# LOC_Os03g01190 (Probable quinone oxidoreductase), Oryza sativa

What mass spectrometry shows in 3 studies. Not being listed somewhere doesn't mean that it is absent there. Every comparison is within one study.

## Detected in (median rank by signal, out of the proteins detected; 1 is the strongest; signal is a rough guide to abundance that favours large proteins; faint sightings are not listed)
- leaf (Oryza sativa with Magnaporthe oryzae) | no. 230 of 2300 (1 study)
- leaf | no. 1000 of 6600 (2 studies, 440 to 1600)
- anther | no. 900 of 1600 (1 study)